**Homo sapiens CD82 antigen (CD82) [P27701] (entries 1 to 240 of 480)**

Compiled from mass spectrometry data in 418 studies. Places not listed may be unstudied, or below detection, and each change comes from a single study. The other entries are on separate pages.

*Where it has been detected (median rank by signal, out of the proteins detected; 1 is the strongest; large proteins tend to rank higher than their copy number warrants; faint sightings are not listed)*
- adipose tissue mast cells; no. 340 of 3000 (1 study)
- MFM223 and MDA-MB-231 cells; no. 580 of 6900 (1 study)
- 3D bone model; no. 560 of 3300 (1 study)
- skin mast cells; no. 530 of 2900 (1 study)
- skin-derived mast cells; no. 640 of 4100 (1 study)
- CD4+ CAR-T cells; no. 760 of 5100 (1 study)
- hematopoietic stem cells; no. 700 of 3500 (1 study)
- AML cells; no. 940 of 5400 (2 studies, 500 to 1400)
- tonsil; no. 930 of 5000 (1 study)
- bile duct; no. 940 of 4600 (1 study)
- occipital artery; no. 890 of 4200 (1 study)
- organotypic epidermis; no. 1200 of 6700 (1 study)
- myotubes; no. 870 of 3500 (2 studies, 600 to 1100)
- KGN cells; no. 1100 of 4600 (2 studies, 390 to 1800)
- UT-7 cells; no. 1300 of 5900 (1 study)
- temporal artery; no. 1100 of 4200 (1 study)
- temporal cortex; no. 1200 of 4800 (2 studies, 980 to 1300)
- feces; no. 420 of 610 (1 study)
- HEL cells; no. 1300 of 5500 (1 study)
- CD4+ T cells; no. 1500 of 7700 (2 studies, 830 to 2300)
- monocyte-derived macrophages; no. 1400 of 5800 (5 studies, 790 to 3100)
- HMy2.C1R cells; no. 1600 of 7700 (1 study)
- HGEK-16 gingival keratinocytes (Homo sapiens with Aggregatibacter aphrophilus); no. 1100 of 3300 (1 study)
- HGEK-16 gingival keratinocytes (Homo sapiens with Aggregatibacter actinomycetemcomitans); no. 1100 of 3300 (1 study)
- T cells; no. 1200 of 4000 (5 studies, 780 to 2900)
- white matter; no. 710 of 1400 (3 studies, 640 to 4100)
- cholangiocytes; no. 1700 of 7500 (1 study)
- epiretinal membrane; no. 680 of 1200 (1 study)
- HFE145 cells; no. 1000 of 2400 (1 study)
- low-density neutrophils; no. 1200 of 3200 (1 study)
- iris; no. 1100 of 2800 (1 study)
- amniotic fluid cells; no. 1100 of 2700 (1 study)
- DKFZ-BT66 cells; no. 1600 of 5700 (1 study)
- HGEK-16 gingival keratinocytes (Homo sapiens with Aggregatibacter aphrophilus with Aggregatibacter actinomycetemcomitans); no. 1200 of 3300 (1 study)
- CuFi-5 cells; no. 1300 of 3700 (1 study)
- HGEK-16 gingival keratinocytes; no. 1200 of 3100 (1 study)
- frontal cortex; no. 1700 of 5500 (2 studies, 920 to 2400)
- jejunal enteroids; no. 1900 of 6700 (1 study)
- lung microvascular endothelial cells; no. 1600 of 4600 (1 study)
- esophagus; no. 1400 of 3800 (2 studies, 940 to 1900)
- olfactory bulb; no. 1300 of 3300 (1 study)
- CD8+ CAR-T cells; no. 1900 of 6400 (1 study)
- tear fluid; no. 1100 of 2400 (5 studies, 640 to 1600)
- HSMM-C3 cells; no. 1500 of 4100 (1 study)
- podocytes; no. 1200 of 2700 (2 studies, 1100 to 1300)
- jejunal mucosa; no. 1900 of 6400 (1 study)
- SW1463 cells; no. 2200 of 8600 (1 study)
- substantia nigra; no. 1800 of 5200 (1 study)
- bronchial epithelial cells; no. 1600 of 4600 (2 studies, 950 to 2300)
- ML-2 cells; no. 1900 of 5800 (1 study)
- AsPC-1 cells; no. 1600 of 4600 (2 studies, 1300 to 2000)
- patient-derived tumoroids; no. 2000 of 6600 (1 study)
- SD-1 cells; no. 1900 of 5700 (1 study)
- SK-HEP-1 cells; no. 1500 of 3600 (1 study)
- HT-29 cells; no. 2400 of 9400 (2 studies, 1900 to 3000)
- MDA-MB-468 cells; no. 2000 of 6200 (4 studies, 1900 to 2500)
- neutrophils; no. 1500 of 3000 (2 studies, 1200 to 1700)
- brainstem; no. 1700 of 4000 (1 study)
- leukemic stem/progenitor cells; no. 2400 of 7800 (1 study)
- macrophages; no. 1600 of 3600 (2 studies, 1300 to 1900)
- limbal epithelial stem cells; no. 1700 of 4100 (1 study)
- SET-2 cells; no. 2100 of 5900 (1 study)
- N/TERT-1 keratinocytes; no. 2300 of 6900 (1 study)
- KG-1a cells; no. 2100 of 6000 (1 study)
- U-87 MG cells; no. 2500 of 7900 (2 studies, 1000 to 3900)
- esophageal epithelium; no. 1400 of 2500 (1 study)
- hCMEC/D3 cells; no. 2100 of 5500 (2 studies, 2000 to 2200)
- IMR-90 cells; no. 2400 of 7500 (1 study)
- SW480 cells; no. 2400 of 6900 (3 studies, 1500 to 4300)
- placenta barrier model; no. 2400 of 7000 (1 study)
- small airway; no. 1500 of 2600 (1 study)
- Hs 766T cells; no. 1500 of 2700 (1 study)
- cerebral cortex; no. 2200 of 5600 (3 studies, 540 to 3900)
- microglia; no. 2500 of 7200 (1 study)
- monocytes; no. 1600 of 3000 (1 study)
- cerebellum; no. 1700 of 3300 (2 studies, 820 to 2600)
- LX-2 cells; no. 2500 of 7300 (2 studies, 2100 to 2900)
- intracellular in epithelial cells (Pseudomonas aeruginosa with Homo sapiens); no. 1900 of 4200 (1 study)
- jejunal enterocytes; no. 2300 of 6200 (1 study)
- THP-1 cells; no. 2300 of 6100 (5 studies, 740 to 3800)
- bronchial epithelial cells (Homo sapiens with Severe acute respiratory syndrome-related coronavirus); no. 2200 of 5400 (1 study)
- skin fibroblasts; no. 2200 of 5100 (2 studies, 1300 to 3000)
- mesenchymal stem cells; no. 1800 of 3300 (1 study)
- vertebra; no. 2300 of 5700 (1 study)
- cerebral organoids; no. 2600 of 7200 (2 studies, 1500 to 3700)
- CD8+ T cell clones; no. 1600 of 2800 (1 study)
- MCF10A cells; no. 2500 of 6300 (7 studies, 980 to 3800)
- uterine fluid; no. 1600 of 2400 (1 study)
- metastatic pancreatic ductal adenocarcinoma tumor; no. 2600 of 7000 (1 study)
- KG-1 cells; no. 2500 of 6000 (1 study)
- bronchial epithelial cells (Homo sapiens with Severe acute respiratory syndrome coronavirus 2); no. 2300 of 5400 (1 study)
- premotor cortex; no. 1900 of 3700 (1 study)
- WI-38 cells; no. 1600 of 2500 (1 study)
- olfactory mucosa; no. 1900 of 3300 (1 study)
- MDA-MB-231 cells; no. 2300 of 5000 (20 studies, middle half 1300 to 3000)
- hepatocytes; no. 2300 of 4800 (4 studies, 1900 to 3500)
- THP-1 macrophages; no. 2300 of 4900 (5 studies, 2000 to 2800)
- Jurkat cells; no. 2800 of 7100 (10 studies, middle half 2300 to 3300)
- PNT1A cells; no. 2400 of 5300 (1 study)
- liver; no. 2300 of 4800 (11 studies, middle half 2000 to 2900)
- mobilized peripheral blood CD34+ cells; no. 3000 of 8300 (1 study)
- blood; no. 2000 of 3400 (1 study)
- HL-60 cells; no. 2600 of 5700 (1 study)
- femoral artery; no. 2100 of 3600 (1 study)
- sputum; no. 1800 of 2600 (1 study)
- colon submucosa/wall; no. 1900 of 3000 (1 study)
- pancreatic stellate cells; no. 2300 of 4200 (1 study)
- blood neutrophils; no. 2200 of 3900 (8 studies, middle half 1400 to 2500)
- colon; no. 2400 of 4500 (2 studies, 2100 to 2700)
- liver spheroids; no. 2700 of 5900 (1 study)
- prefrontal cortex; no. 2500 of 5000 (2 studies, 1000 to 4000)
- colon organoids; no. 3000 of 6800 (1 study)
- astrocytes (Homo sapiens with Human immunodeficiency virus 1 with Severe acute respiratory syndrome coronavirus 2); no. 2700 of 5600 (1 study)
- articular chondrocytes; no. 3100 of 7200 (1 study)
- BT-549 cells; no. 2600 of 5200 (2 studies, 2300 to 2900)
- mature monocyte-derived dendritic cells; no. 2200 of 3800 (1 study)
- MOLM-13 cells; no. 3200 of 7600 (2 studies, 3000 to 3400)
- astrocytes (Homo sapiens with Severe acute respiratory syndrome coronavirus 2); no. 2700 of 5600 (1 study)
- pancreatic islets; no. 3000 of 6900 (1 study)
- skin; no. 2500 of 4800 (3 studies, 2100 to 3300)
- MEG-01 cells; no. 3100 of 7300 (2 studies, 2300 to 3900)
- cytotrophoblast progenitor cells; no. 2000 of 2900 (1 study)
- T47D cells; no. 2800 of 5700 (4 studies, 2000 to 3300)
- DKFZ-BT40 cells; no. 2800 of 5600 (1 study)
- SK-BR-3 cells; no. 2800 of 5600 (3 studies, 2100 to 3300)
- PL-21 cells; no. 2800 of 5700 (1 study)
- NB4 cells; no. 2900 of 6000 (1 study)
- pericytes (Homo sapiens with Severe acute respiratory syndrome coronavirus 2); no. 3000 of 6500 (1 study)
- motor cortex; no. 2100 of 3000 (1 study)
- MV4-11 cells; no. 3000 of 6300 (6 studies, 1900 to 3200)
- A431 cells; no. 3300 of 7900 (1 study)
- MM1 cells; no. 2900 of 5900 (3 studies, 1800 to 3500)
- HEL92.1.7 cells; no. 2900 of 5800 (1 study)
- LPS141 cells; no. 3100 of 6600 (1 study)
- iPSC-derived macrophages; no. 2300 of 3700 (3 studies, 1200 to 5200)
- craniopharyngioma; no. 2800 of 5300 (1 study)
- synovial fibroblasts; no. 2900 of 6000 (1 study)
- glioblastoma cells; no. 2600 of 4800 (4 studies, 1000 to 4200)
- monocyte-derived mature dendritic cells; no. 2400 of 3900 (1 study)
- liver metastasis; no. 3200 of 7000 (1 study)
- skin organoid epidermis; no. 3200 of 7100 (1 study)
- RD cells; no. 3400 of 7700 (2 studies, 3000 to 3800)
- pericytes (Homo sapiens with Human immunodeficiency virus 1 with Severe acute respiratory syndrome coronavirus 2); no. 3100 of 6500 (1 study)
- HT-1080 cells; no. 3500 of 8200 (3 studies, 2200 to 4500)
- platelets; no. 2300 of 3600 (2 studies, 1800 to 2800)
- SK-MEL-28 cells; no. 4000 of 11000 (1 study)
- TEX cells; no. 3200 of 6800 (1 study)
- peripheral blood mononuclear cells; no. 3100 of 6500 (2 studies, 2800 to 3500)
- Mono-Mac-6 cells; no. 3000 of 6000 (1 study)
- HUVEC; no. 3500 of 7900 (2 studies, 2700 to 4300)
- ileum; no. 2300 of 3500 (1 study)
- pancreatic duct-like organoids; no. 2400 of 3900 (1 study)
- mature monocyte-derived dendritic cells (Homo sapiens with human herpesvirus 1); no. 2400 of 3800 (1 study)
- breast tumor; no. 2500 of 4100 (1 study)
- intestinal organoid monolayers (Homo sapiens with microbial community); no. 3100 of 6300 (1 study)
- lung; no. 3000 of 5800 (3 studies, 2100 to 3800)
- gingival fibroblasts (Homo sapiens with Human alphaherpesvirus 1); no. 2900 of 5200 (1 study)
- pericytes; no. 3200 of 6500 (1 study)
- gastric cancer cell lines; no. 3500 of 7500 (1 study)
- Hs 578T cells; no. 3000 of 5800 (1 study)
- mature monocyte-derived dendritic cells (Homo sapiens with human herpesvirus 2); no. 2500 of 3800 (1 study)
- midbrain organoids; no. 3200 of 6300 (1 study)
- skull; no. 2900 of 5100 (1 study)
- glioma stem cells; no. 3800 of 8500 (2 studies, 1900 to 5700)
- iPSC-derived microglia; no. 2900 of 5000 (2 studies, 1700 to 4200)
- high-grade glioma; no. 2900 of 4600 (1 study)
- sperm; no. 3500 of 6800 (2 studies, 2000 to 5000)
- monocyte-derived mature dendritic cells (Homo sapiens with Human alphaherpesvirus 2); no. 2600 of 3900 (1 study)
- SU.86.86 cells; no. 3800 of 7900 (1 study)
- HPAF-II cells; no. 3000 of 4900 (1 study)
- lung endothelial cells; no. 3900 of 8500 (1 study)
- nasal epithelium ALI culture; no. 2800 of 4300 (1 study)
- breast; no. 3600 of 7300 (1 study)
- LS174T cells; no. 3300 of 6000 (1 study)
- OCI-AML2 cells; no. 3300 of 6100 (1 study)
- pancreas; no. 3400 of 6300 (2 studies, 3000 to 3900)
- Burkitt lymphoma tumor; no. 3000 of 4900 (1 study)
- nasal epithelium ALI culture (Homo sapiens with Severe acute respiratory syndrome coronavirus 2); no. 2800 of 4300 (1 study)
- peripheral blood leukemia cells; no. 3300 of 5600 (1 study)
- kidney endothelial cells; no. 4000 of 8500 (1 study)
- H4 cells; no. 3100 of 5100 (1 study)
- myocardium; no. 3400 of 6000 (1 study)
- MOLT-4 cells; no. 3500 of 6100 (1 study)
- urinary bladder; no. 3000 of 4600 (1 study)
- telencephalic organoids; no. 3400 of 5900 (1 study)
- ME-1 cells; no. 3400 of 5800 (1 study)
- astrocytes; no. 3300 of 5600 (1 study)
- RH36 cells; no. 2900 of 4300 (1 study)
- MM6 cells; no. 3400 of 5900 (1 study)
- ARPE-19 cells; no. 3700 of 6600 (2 studies, 3300 to 4000)
- head and neck squamous cell carcinoma tumor; no. 4300 of 9200 (1 study)
- GAMG cells; no. 3800 of 7000 (2 studies, 3300 to 4200)
- PLB-985 cells; no. 3500 of 5900 (1 study)
- kidney tubular epithelial cells; no. 4400 of 9200 (1 study)
- LM2 cells; no. 3900 of 7100 (1 study)
- SNU-387 cells; no. 3700 of 6300 (2 studies, 2100 to 5300)
- germinal vesicle oocytes; no. 3600 of 6000 (1 study)
- BT-20 cells; no. 4200 of 8100 (1 study)
- cortical organoids; no. 3300 of 4800 (1 study)
- MDA-MB-231-LM2 cells; no. 3500 of 5600 (1 study)
- colorectal tumor; no. 4700 of 10000 (1 study)
- EOL-1 cells; no. 3600 of 5900 (1 study)
- bone marrow mesenchymal stromal cells; no. 3600 of 5800 (1 study)
- MRC-5 cells; no. 3700 of 5900 (1 study)
- hepatic stellate cells; no. 3800 of 6400 (1 study)
- peripheral blood AML blasts; no. 3600 of 5500 (1 study)
- MRC-5 cells (Homo sapiens with Simian adenovirus Y25 with Severe acute respiratory syndrome coronavirus 2); no. 3700 of 5900 (1 study)
- bone marrow mesenchymal stem cells; no. 4100 of 7100 (1 study)
- hTERT RPE-1 cells; no. 4100 of 7100 (1 study)
- kidney; no. 3900 of 6400 (1 study)
- colorectal cancer organoids; no. 4000 of 6400 (1 study)
- proximal tubular epithelial cells; no. 4000 of 6400 (1 study)
- BT-474 cells; no. 4400 of 8000 (2 studies, 4000 to 4900)
- granulosa cells; no. 3800 of 5700 (1 study)
- brain; no. 4000 of 6300 (1 study)
- SW620 cells; no. 4100 of 6700 (2 studies, 4000 to 4200)
- pelvis; no. 3700 of 5400 (1 study)
- pancreatic tumor; no. 4500 of 8200 (2 studies, 4500 to 4600)
- SUM159PT cells; no. 3700 of 5600 (1 study)
- exocrine pancreas; no. 3800 of 5800 (2 studies, 3300 to 4300)
- lentoid bodies; no. 4700 of 8700 (1 study)
- osteoblasts; no. 4300 of 7100 (1 study)
- renal proximal tubular epithelial cells; no. 4100 of 6400 (1 study)
- liver endothelial cells; no. 4700 of 8400 (1 study)
- ovarian tumor; no. 4500 of 7700 (2 studies, 4100 to 4900)
- U251 cells; no. 3800 of 5400 (1 study)
- renal proximal tubular epithelial cells (Homo sapiens with BK polyomavirus); no. 4100 of 6400 (1 study)
- DLD-1 cells; no. 5000 of 9300 (2 studies)
- T-ALL cells; no. 4500 of 7500 (1 study)
- HaCaT cells; no. 4000 of 5800 (3 studies, 930 to 4300)
- cardiac endothelial cells; no. 4800 of 8400 (1 study)
- endothelial colony forming cells; no. 4900 of 8300 (1 study)
- SNU-423 cells; no. 4400 of 6600 (1 study)
- WM239A cells; no. 4600 of 7100 (1 study)
- prostate cancer cells; no. 5000 of 8400 (2 studies, 4000 to 5900)
- U2OS cells; no. 4500 of 6700 (4 studies, 2800 to 4700)
- EA.hy926 cells; no. 4900 of 7900 (2 studies, 4400 to 5400)
- SH-SY5Y cells; no. 5100 of 8400 (1 study)
- iPSC-derived retinal pigment epithelium; no. 4800 of 7600 (1 study)
- brain endothelial cells; no. 5100 of 8500 (1 study)